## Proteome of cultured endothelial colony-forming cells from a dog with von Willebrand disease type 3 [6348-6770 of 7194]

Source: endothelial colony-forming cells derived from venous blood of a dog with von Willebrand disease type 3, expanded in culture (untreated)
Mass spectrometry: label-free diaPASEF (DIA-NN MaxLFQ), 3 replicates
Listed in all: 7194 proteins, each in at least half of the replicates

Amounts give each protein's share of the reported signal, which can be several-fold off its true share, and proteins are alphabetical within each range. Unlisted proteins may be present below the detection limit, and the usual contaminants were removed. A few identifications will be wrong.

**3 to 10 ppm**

| gene | name |
| --- | --- |
| A0A8C0MT10 | Serine/threonine-protein kinase ULK3 |
| A0A8C0MYT0 | RDD domain-containing protein |
| A0A8C0N2F8 | Ankyrin 3 |
| A0A8C0P098 | Xaa-Pro aminopeptidase 3 |
| A0A8C0P7Q5 | Ubiquitin carboxyl-terminal hydrolase |
| A0A8C0PF66 | Phospholipid phosphatase 2 |
| A0A8C0PL54 | GON-4-like protein |
| A0A8C0QF04 | LPS responsive beige-like anchor protein |
| A0A8C0S1S5 | Rac/Cdc42 guanine nucleotide exchange factor 6 |
| ABCC10 | ATP-binding cassette sub-family C member 10 |
| ABHD17A | palmitoyl-protein hydrolase |
| ABL1 | Tyrosine-protein kinase |
| ABL2 | Tyrosine-protein kinase |
| ACAD10 | Acyl-CoA dehydrogenase family member 10 |
| ACTMAP | Actin maturation protease |
| ADAL | N6-Methyl-AMP deaminase |
| ADAP1 | Cytochrome c oxidase assembly protein COX19 |
| ADCY7 | adenylate cyclase |
| ADCY9 | Adenylate cyclase type 9 |
| ADRB2 | Beta-2 adrenergic receptor |
| AFG1L | AFG1-like ATPase |
| AGAP3 | Arf-GAP with GTPase, ANK repeat and PH domain-containing protein 3 |
| AHR | Aryl hydrocarbon receptor |
| AIRIM | AFG2 interacting ribosome maturation factor |
| ALG1 | ALG1 chitobiosyldiphosphodolichol beta-mannosyltransferase |
| ALKBH1 | Nucleic acid dioxygenase ALKBH1 |
| ALKBH4 | AlkB homolog 4, lysine demethylase |
| AMD1 | adenosylmethionine decarboxylase |
| ANKIB1 | Ankyrin repeat and IBR domain-containing protein 1 |
| ANKRD54 | Ankyrin repeat domain-containing protein 54 |
| ANKS4B | Ankyrin repeat and sterile alpha motif domain containing 4B |
| AP3M2 | Adaptor related protein complex 3 subunit mu 2 |
| AP5Z1 | Adaptor related protein complex 5 subunit zeta 1 |
| APPBP2 | Amyloid protein-binding protein 2 |
| ARHGAP22 | Rho GTPase activating protein 22 |
| ARL5B | ARF like GTPase 5B |
| ARMCX1 | Armadillo repeat containing X-linked 1 |
| ART4 | NAD(P)(+)--arginine ADP-ribosyltransferase |
| ASB6 | Ankyrin repeat and SOCS box protein 6 |
| ASB9 | SOCS box domain-containing protein |
| ASH1L | Histone-lysine N-methyltransferase ASH1L |
| ATAD2 | ATPase family AAA domain-containing protein 2 |
| ATF2 | Activating transcription factor 2 |
| ATF6B | Activating transcription factor 6 beta |
| ATP7A | Copper-transporting ATPase 1 |
| AURKB | non-specific serine/threonine protein kinase |
| AVL9 | AVL9 cell migration associated |
| AZI2 | 5-azacytidine-induced protein 2 |
| BAIAP2L1 | BAR/IMD domain-containing adapter protein 2-like 1 |
| BBIP1 | BBSome interacting protein 1 |
| BBS2 | Bardet-Biedl syndrome 2 protein homolog |
| BBX | HMG box transcription factor BBX |
| BCL2 | Apoptosis regulator Bcl-2 |
| BDH2 | Dehydrogenase/reductase SDR family member 6 |
| BEND3 | BEN domain containing 3 |
| BGN | Biglycan |
| BLZF1 | Basic leucine zipper nuclear factor 1 |
| BOD1 | Biorientation of chromosomes in cell division 1 |
| BRD9 | Bromodomain-containing protein 9 |
| BRMS1 | BRMS1 transcriptional repressor and anoikis regulator |
| BRPF1 | Bromodomain and PHD finger containing 1 |
| BUD23 | 18S rRNA (guanine-N(7))-methyltransferase |
| C15H16orf87 | Chromosome 15 C16orf87 homolog |
| C19orf47 | Chromosome 19 open reading frame 47 |
| C1orf21 | Proliferation-inducing protein 13 |
| C1orf43 | Uncharacterized protein |
| C9orf72 | CI072 protein |
| CAMK1 | calcium/calmodulin-dependent protein kinase |
| CAP2 | Cyclase associated actin cytoskeleton regulatory protein 2 |
| CARS2 | cysteine--tRNA ligase |
| CASC3 | Protein CASC3 |
| CBLB | E3 ubiquitin-protein ligase CBL |
| CBS | Cystathionine beta-synthase |
| CCDC32 | Coiled-coil domain containing 32 |
| CCHCR1 | Coiled-coil alpha-helical rod protein 1 |
| CCM2L | CCM2 like scaffold protein |
| CCNL2 | Cyclin L2 |
| CD40 | Tumor necrosis factor receptor superfamily member 5 |
| CDADC1 | Cytidine and dCMP deaminase domain-containing protein 1 |
| CDC42EP2 | Cdc42 effector protein 2 |
| CDH11 | Cadherin 11 |
| CENPS | Centromere protein S |
| CEP120 | Centrosomal protein of 120 kDa |
| CEP350 | Centrosomal protein 350 |
| CFAP418 | Cilia- and flagella-associated protein 418 |
| CFAP53 | Cilia- and flagella-associated protein 53 |
| CHCHD8 | Cytochrome c oxidase assembly factor 4 homolog |
| CHD7 | Chromodomain-helicase-DNA-binding protein 7 |
| CHEK2 | Serine/threonine-protein kinase Chk2 |
| CHML | Rab proteins geranylgeranyltransferase component A |
| CHRDL1 | Chordin like 1 |
| CHST1 | Sulfotransferase |
| CHURC1 | Protein Churchill |
| CIAO3 | Cytosolic iron-sulfur assembly component 3 |
| CINP | Cyclin dependent kinase 2 interacting protein |
| CLEC16A | C-type lectin domain containing 16A |
| CLEC1A | C-type lectin domain containing 7A |
| CLN3 | Battenin |
| COA5 | Alpha-1,3-mannosyl-glycoprotein 4-beta-N-acetylglucosaminyltransferase A |
| COL6A3 | Collagen type VI alpha 3 chain |
| COQ4 | Ubiquinone biosynthesis protein COQ4 homolog, mitochondrial |
| CPNE8 | Copine-8 |
| CRACR2B | Calcium release activated channel regulator 2B |
| CRPPA | D-ribitol-5-phosphate cytidylyltransferase |
| CSAD | Cysteine sulfinic acid decarboxylase |
| CXCL8 | C-X-C motif chemokine |
| CYP39A1 | 24-hydroxycholesterol 7-alpha-hydroxylase |
| CYTH2 | Cytohesin-2 |
| DACH1 | Dachshund family transcription factor 1 |
| DAGLB | Diacylglycerol lipase-beta |
| DCAF11 | DDB1- and CUL4-associated factor 11 |
| DENND11 | DENN domain-containing protein 11 |
| DENND6A | DENN domain containing 6A |
| DGKH | Diacylglycerol kinase |
| DHRS13 | Dehydrogenase/reductase SDR family member 13 |
| DHX33 | ATP-dependent RNA helicase DHX33 |
| DLGAP5 | DLG associated protein 5 |
| DMAC2 | Distal membrane-arm assembly complex protein 2 |
| DNAH8 | Dynein axonemal heavy chain 8 |
| DNMT3A | DNA (cytosine-5-)-methyltransferase |
| DOLK | dolichol kinase |
| DPAGT1 | UDP-N-acetylglucosamine--dolichyl-phosphate N-acetylglucosaminephosphotransferase |
| DUS2 | tRNA-dihydrouridine(20) synthase |
| DVL1 | Dishevelled segment polarity protein 1 |
| E2F4 | E2F transcription factor 4 |
| EAF1 | ELL associated factor 1 |
| EAPP | E2F associated phosphoprotein |
| EARS2 | Nondiscriminating glutamyl-tRNA synthetase EARS2, mitochondrial |
| EDIL3 | EGF-like repeat and discoidin I-like domain-containing protein 3 |
| EDNRB | Endothelin receptor type B |
| EFNB2 | Ephrin-B2 |
| EIF2AK4 | eIF-2-alpha kinase GCN2 |
| ELMOD2 | ELMO domain containing 2 |
| ENTPD5 | Ectonucleoside triphosphate diphosphohydrolase 5 |
| ENTR1 | Endosome-associated-trafficking regulator 1 |
| ENTREP2 | Endosomal transmembrane epsin interactor 2 |
| EPB41L1 | Protein 4.1 |
| ERBB2 | Receptor protein-tyrosine kinase |
| ERCC1 | ERCC excision repair 1, endonuclease non-catalytic subunit |
| ERCC5 | DNA excision repair protein ERCC-5 |
| ERICH1 | Glutamate rich 1 |
| ETNK1 | ethanolamine kinase |
| EXT1 | Exostosin-1 |
| F2R | Proteinase-activated receptor 1 |
| FABP7 | cAMP-dependent protein kinase inhibitor |
| FAM117B | Family with sequence similarity 117 member B |
| FAM118A | Family with sequence similarity 118 member A |
| FAM222B | Family with sequence similarity 222 member B |
| FARS2 | Phenylalanine--tRNA ligase, mitochondrial |
| FDX2 | Ferredoxin-2, mitochondrial |
| FIG4 | FIG4 phosphoinositide 5-phosphatase |
| FKBPL | FK506-binding protein-like |
| FLYWCH2 | FLYWCH family member 2 |
| FMNL2 | Formin like 2 |
| FXYD6 | FXYD domain-containing ion transport regulator |
| GAS6 | Growth arrest-specific protein 6 |
| GATA2 | GATA binding protein 2 |
| GCFC2 | GC-rich sequence DNA-binding factor 2 |
| GFM2 | Ribosome-releasing factor 2, mitochondrial |
| GFPT2 | glutamine--fructose-6-phosphate transaminase (isomerizing) |
| GGPS1 | Geranylgeranyl pyrophosphate synthase |
| GMEB2 | Glucocorticoid modulatory element binding protein 2 |
| GPATCH1 | G-patch domain containing 1 |
| GPBP1L1 | GC-rich promoter binding protein 1 like 1 |
| GPS2 | G protein pathway suppressor 2 |
| GPX7 | Glutathione peroxidase |
| GTF3C2 | General transcription factor 3C polypeptide 2 |
| GTF3C6 | General transcription factor 3C polypeptide 6 |
| HABP4 | Hyaluronan binding protein 4 |
| HAUS2 | HAUS augmin like complex subunit 2 |
| HELB | DNA helicase B |
| HERC3 | HECT-type E3 ubiquitin transferase |
| HERPUD1 | Homocysteine inducible ER protein with ubiquitin like domain 1 |
| HMGXB4 | High mobility group protein 2-like 1 |
| HPS5 | Hermansky-Pudlak syndrome 5 protein homolog |
| HPS6 | Hermansky-Pudlak syndrome 6 protein homolog |
| HSF1 | Heat shock transcription factor 1 |
| HUS1 | Checkpoint protein |
| IFI30 | Gamma-interferon-inducible lysosomal thiol reductase |
| IFT122 | Intraflagellar transport protein 122 homolog |
| IFT22 | Intraflagellar transport protein 22 homolog |
| IFT27 | Parvalbumin |
| IFT88 | Intraflagellar transport protein 88 homolog |
| IGFBP2 | Insulin-like growth factor-binding protein 2 |
| IL7R | Interleukin-7 receptor subunit alpha |
| IQGAP3 | IQ motif containing GTPase activating protein 3 |
| IRAK1 | Interleukin-1 receptor-associated kinase 1 |
| ITFG2 | Integrin alpha FG-GAP repeat containing 2 |
| JMY | Junction mediating and regulatory protein, p53 cofactor |
| KANSL1 | KAT8 regulatory NSL complex subunit 1 |
| KBTBD3 | Kelch repeat and BTB domain containing 3 |
| KCNAB2 | Voltage-gated potassium channel subunit beta-1 |
| KCTD9 | BTB/POZ domain-containing protein KCTD9 |
| KDELR1 | ER lumen protein-retaining receptor |
| KDM6A | [histone H3]-trimethyl-L-lysine(27) demethylase |
| KHDC4 | KH homology domain-containing protein 4 |
| KIAA1143 | KIAA1143 |
| KIAA1328 | KIAA1328 |
| KIF4A | Kinesin family member 4A |
| KMT2D | Histone-lysine N-methyltransferase 2D |
| KRIT1 | Krev interaction trapped protein 1 |
| KSR1 | Kinase suppressor of ras 1 |
| KYAT1 | Kynurenine--oxoglutarate transaminase 1 |
| LANCL3 | LanC-like protein 3 |
| LARP1B | La ribonucleoprotein 1B |
| LATS1 | non-specific serine/threonine protein kinase |
| LBH | Protein LBH |
| LHPP | Phospholysine phosphohistidine inorganic pyrophosphate phosphatase |
| LIG4 | DNA ligase |
| LIMS2 | LIM and senescent cell antigen-like-containing domain protein |
| LIPT1 | Lipoyl amidotransferase LIPT1, mitochondrial |
| LMLN | Leishmanolysin-like peptidase |
| LOC100686073 | Metallothionein |
| LOC119865231 | UBX domain-containing protein 2A |
| LOC119869278 | ATP binding cassette subfamily D member 4 |
| LOC119878054 | Gem nuclear organelle associated protein 8 |
| LOC119881797 | GPN-loop GTPase |
| LOC477647 | Dol-P-Glc:Glc(2)Man(9)GlcNAc(2)-PP-Dol alpha-1,2-glucosyltransferase |
| LOC485601 | Caspase-14-like |
| LOC608513 | Methyltransferase type 11 domain-containing protein |
| LRP5 | Low-density lipoprotein receptor-related protein |
| LRRC1 | Leucine-rich repeat-containing protein 1 |
| LRRC14 | Leucine-rich repeat-containing protein 14 |
| LRRC28 | Leucine rich repeat containing 28 |
| LTBP3 | Latent-transforming growth factor beta-binding protein 3 |
| MACROD1 | Mono-ADP ribosylhydrolase 1 |
| MAFK | MAF bZIP transcription factor K |
| MAGED1 | MAGE family member D1 |
| MAN1C1 | alpha-1,2-Mannosidase |
| MAP2K5 | Dual specificity mitogen-activated protein kinase kinase 5 |
| MBIP | MAP3K12 binding inhibitory protein 1 |
| MED11 | Mediator of RNA polymerase II transcription subunit 11 |
| MED18 | Mediator of RNA polymerase II transcription subunit 18 |
| MEIS1 | Meis homeobox 1 |
| METTL2A | tRNA N(3)-cytidine methyltransferase |
| MGARP | Mitochondria localized glutamic acid rich protein |
| MIEF1 | Mitochondrial elongation factor 1 |
| MOCS2 | Molybdopterin synthase catalytic subunit |
| MRFAP1 | Morf4 family associated protein 1 |
| MRPL35 | Large ribosomal subunit protein bL35m |
| MSL1 | Male-specific lethal 1 homolog |
| MTFR1 | Mitochondrial fission regulator |
| MTHFR | Methylenetetrahydrofolate reductase |
| MTRF1 | Mitochondrial translation release factor 1 |
| MTRF1L | Peptide chain release factor 1-like, mitochondrial |
| MTSS1 | MTSS I-BAR domain containing 1 |
| NAF1 | H/ACA ribonucleoprotein complex non-core subunit NAF1 |
| NBR1 | NBR1 autophagy cargo receptor |
| NCAPG2 | Condensin-2 complex subunit G2 |
| NDOR1 | NADPH-dependent diflavin oxidoreductase 1 |
| NDST1 | Bifunctional heparan sulfate N-deacetylase/N-sulfotransferase 1 |
| NDUFAF6 | NADH dehydrogenase (ubiquinone) complex I, assembly factor 6 |
| NEPRO | Nucleolus and neural progenitor protein |
| NFATC2IP | NFATC2-interacting protein |
| NFYA | Nuclear transcription factor Y subunit |
| NIN | Ninein |
| NOA1 | Nitric oxide associated 1 |
| NOCT | Nocturnin |
| NOM1 | Nucleolar MIF4G domain-containing protein 1 |
| NPRL3 | GATOR complex protein NPRL3 |
| NRIP3 | TMEM9 domain family member B |
| NRP2 | Neuropilin |
| NSUN5 | 28S rRNA (cytosine-C(5))-methyltransferase |
| NUDT12 | NAD-capped RNA hydrolase NUDT12 |
| NUDT7 | Peroxisomal coenzyme A diphosphatase NUDT7 |
| OGFOD3 | 2-oxoglutarate and iron-dependent oxygenase domain-containing protein 3 |
| OPHN1 | Oligophrenin-1 |
| OTUD7B | OTU domain-containing protein 7B |
| OXNAD1 | Oxidoreductase NAD-binding domain-containing protein 1 |
| P3H4 | Endoplasmic reticulum protein SC65 |
| PABIR1 | PP2A Aalpha (PPP2R1A) and B55A (PPP2R2A) interacting phosphatase regulator 1 |
| PAQR7 | Progestin and adipoQ receptor family member 7 |
| PARP14 | Poly [ADP-ribose] polymerase |
| PATZ1 | BTB/POZ domain zinc finger transcription factor |
| PCGF2 | Polycomb group RING finger protein 2 |
| PDCD2L | Programmed cell death 2 like |
| PDGFD | Platelet-derived growth factor D |
| PDLIM4 | PDZ and LIM domain protein 4 |
| PGGT1B | Geranylgeranyl transferase type-1 subunit beta |
| PISD | Phosphatidylserine decarboxylase proenzyme, mitochondrial |
| PKIG | cAMP-dependent protein kinase inhibitor |
| PKNOX1 | PBX/knotted 1 homeobox 1 |
| PLAU | Urokinase-type plasminogen activator |
| PLEKHA3 | Pleckstrin homology domain containing A3 |
| PLEKHM1 | Pleckstrin homology domain-containing family M member 1 |
| PNISR | PNN interacting serine and arginine rich protein |
| POLD2 | DNA polymerase delta subunit 2 |
| POLG | DNA polymerase subunit gamma-1 |
| POLR1H | DNA-directed RNA polymerase I subunit RPA12 |
| POMGNT2 | Protein O-linked-mannose beta-1,4-N-acetylglucosaminyltransferase 2 |
| POMT1 | Dolichyl-phosphate-mannose--protein mannosyltransferase |
| PPP1R3D | Protein phosphatase 1 regulatory subunit 3D |
| PRC1 | Protein regulator of cytokinesis 1 |
| PRIM2 | DNA primase large subunit |
| PRKRIP1 | PRKR interacting protein 1 |
| PTAR1 | Protein prenyltransferase alpha subunit repeat containing 1 |
| PUS3 | tRNA pseudouridine(38/39) synthase |
| QPCTL | glutaminyl-peptide cyclotransferase |
| R3HCC1 | R3H domain and coiled-coil containing 1 |
| RAB30 | Ras-related protein Rab-30 |
| RAD54L2 | Helicase ARIP4 |
| RASSF8 | Ras association domain family member 8 |
| RB1 | Retinoblastoma-associated protein |
| RBM23 | RNA binding motif protein 23 |
| RBM45 | RNA-binding protein 45 |
| RBMX2 | RNA-binding motif protein, X-linked 2 |
| RCBTB1 | RCC1 and BTB domain-containing protein 1 |
| RELL1 | RELT like 1 |
| RETSAT | All-trans-retinol 13,14-reductase |
| RFX1 | Regulatory factor X1 |
| RFX3 | Transcription factor RFX3 |
| RFXAP | Regulatory factor X associated protein |
| RGS17 | Regulator of G protein signaling 17 |
| RLF | RLF zinc finger |
| RMND5B | Required for meiotic nuclear division 5 homolog B |
| RNF135 | E3 ubiquitin-protein ligase RNF135 |
| RNPEPL1 | Arginyl aminopeptidase like 1 |
| RPS6KA1 | Ribosomal protein S6 kinase |
| RPS6KC1 | Ribosomal protein S6 kinase delta-1 |
| RSBN1L | Round spermatid basic protein 1 like |
| RUSC2 | AP-4 complex accessory subunit RUSC2 |
| SEMA4C | Semaphorin-4C |
| SEMA6B | Semaphorin-6B |
| SENP1 | SUMO specific peptidase 1 |
| SENP7 | Sentrin-specific protease 7 |
| SH3RF3 | RING-type E3 ubiquitin transferase |
| SHB | SH2 domain containing adaptor protein B |
| SIRT6 | NAD-dependent protein deacylase sirtuin-6 |
| SKA1 | SKA complex subunit 1 |
| SLC11A2 | Solute carrier family 11 member 2 |
| SLC25A35 | Solute carrier family 25 member 35 |
| SLC2A6 | Solute carrier family 2, facilitated glucose transporter member 6 |
| SLC35A1 | Solute carrier family 35 member A1 |
| SLC35B3 | Adenosine 3'-phospho 5'-phosphosulfate transporter 2 |
| SLC43A2 | Large neutral amino acids transporter small subunit 4 |
| SLC7A1 | Cationic amino acid transporter 1 |
| SLC7A6 | Y+L amino acid transporter 2 |
| SMARCD3 | SWI/SNF related BAF chromatin remodeling complex subunit D3 |
| SMIM11 | Small integral membrane protein 11 |
| SMIM8 | Small integral membrane protein 8 |
| SMYD4 | Protein-lysine N-methyltransferase SMYD4 |
| SORD | Sorbitol dehydrogenase |
| SP110 | SP110 nuclear body protein |
| SP140 | SP140 nuclear body protein |
| SP2 | Transcription factor Sp2 |
| SPHK1 | Sphingosine kinase 1 |
| SPRY4 | Sprouty RTK signaling antagonist 4 |
| ST6GALNAC4 | alpha-N-acetylneuraminyl-2,3-beta-galactosyl-1,3-N-acetylgalactosaminide6-alpha-sialyltransferase |
| STK11IP | Serine/threonine-protein kinase 11-interacting protein |
| STK19 | Serine/threonine kinase 19 |
| STXBP4 | Syntaxin binding protein 4 |
| STYX | Serine/threonine/tyrosine-interacting protein |
| TAF2 | Transcription initiation factor TFIID subunit 2 |
| TAF3 | Transcription initiation factor TFIID subunit 3 |
| TAF8 | Transcription initiation factor TFIID subunit 8 |
| TANGO2 | Transport and golgi organization 2 homolog |
| TBC1D12 | TBC1 domain family member 12 |
| TBC1D20 | TBC1 domain family member 20 |
| TBC1D22B | Ring finger protein 8 |
| TCF20 | Transcription factor 20 |
| TEX2 | Testis expressed 2 |
| TGFBRAP1 | Transforming growth factor beta receptor associated protein 1 |
| THAP12 | THAP domain containing 12 |
| TICAM1 | TIR domain-containing adapter molecule 1 |
| TIFA | TRAF-interacting protein with FHA domain-containing protein A |
| TIMMDC1 | Complex I assembly factor TIMMDC1, mitochondrial |
| TINAGL1 | Tubulointerstitial nephritis antigen like 1 |
| TINF2 | TERF1 interacting nuclear factor 2 |
| TLK2 | non-specific serine/threonine protein kinase |
| TMC7 | Transmembrane channel-like protein |
| TMCO3 | Transmembrane and coiled-coil domains 3 |
| TMEM134 | Transmembrane protein 134 |
| TMEM30B | Cell cycle control protein |
| TMEM41A | Transmembrane protein 41A |
| TMTC4 | Protein O-mannosyl-transferase TMTC4 |
| TOX2 | TOX high mobility group box family member 2 |
| TP53I3 | Enoyl reductase (ER) domain-containing protein |
| TPPP3 | Tubulin polymerization-promoting protein family member 3 |
| TPST1 | Protein-tyrosine sulfotransferase |
| TRAM2 | Translocation associated membrane protein 2 |
| TRIM13 | E3 ubiquitin-protein ligase TRIM13 |
| TSKU | Tsukushi |
| TSPAN13 | Tetraspanin 13 |
| TSPAN15 | Tetraspanin-15 |
| TTC17 | Tetratricopeptide repeat protein 17 |
| TTC3 | RING-type E3 ubiquitin transferase |
| TTC39C | Tetratricopeptide repeat domain 39C |
| TTF2 | Transcription termination factor 2 |
| TUBGCP5 | Gamma-tubulin complex component |
| TUFT1 | Tuftelin 1 |
| TULP3 | Tubby-like protein |
| TXNL4B | Thioredoxin-like protein |
| TXNRD3 | thioredoxin-disulfide reductase (NADPH) |
| UBXN2B | UBX domain-containing protein 2B |
| UNC13B | Unc-13 homolog B |
| UNK | Unk zinc finger |
| USB1 | U6 snRNA phosphodiesterase |
| USP22 | Ubiquitin carboxyl-terminal hydrolase |
| USP31 | ubiquitinyl hydrolase 1 |
| USP32 | ubiquitinyl hydrolase 1 |
| VAMP4 | Vesicle-associated membrane protein 4 |
| VPS54 | Vacuolar protein sorting-associated protein 54 |
| VPS72 | Vacuolar protein sorting-associated protein 72 homolog |
| WDR24 | GATOR2 complex protein WDR24 |
| WDR83 | WD repeat domain-containing protein 83 |
| WDTC1 | WD and tetratricopeptide repeats protein 1 |
| XG | Glycoprotein Xg |
| YBEY | YbeY metalloendoribonuclease |
| YEATS4 | YEATS domain-containing protein 4 |
| YRDC | Threonylcarbamoyl-AMP synthase |
| ZBED1 | Zinc finger BED-type containing 1 |
| ZBTB2 | Zinc finger and BTB domain containing 2 |
| ZBTB33 | Transcriptional regulator Kaiso |
| ZCCHC2 | Zinc finger CCHC domain-containing protein 2 |
| ZFAND5 | Zinc finger AN1-type containing 5 |
| ZMYM2 | Zinc finger MYM-type containing 2 |
| ZMYM3 | Zinc finger MYM-type containing 3 |
| ZNF277 | Zinc finger protein 277 |
| ZNF362 | Zinc finger protein 362 |
| ZNF385A | Zinc finger protein 385A |
| ZNF574 | Zinc finger protein 574 |
| ZNF608 | Zinc finger protein 608 |
| ZNF768 | Zinc finger protein 768 |